PA14_21850, Putative transcriptional regulator in Pseudomonas aeruginosa

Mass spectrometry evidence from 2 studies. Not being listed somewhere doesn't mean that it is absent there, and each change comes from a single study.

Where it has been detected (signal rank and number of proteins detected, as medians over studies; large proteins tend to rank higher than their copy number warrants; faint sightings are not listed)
cultured cells [rank 2400 of 4400 (1 study)]

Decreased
Pseudomonas aeruginosa PA14 liquid cultures; 3 h vs 1 h of growth: 2.2-fold (n=4)
Pseudomonas aeruginosa PA14 liquid cultures; 6 h vs 1 h of growth: 3-fold (n=4)
Pseudomonas aeruginosa PA14 liquid cultures; 10 h vs 1 h of growth: 2.7-fold (n=4)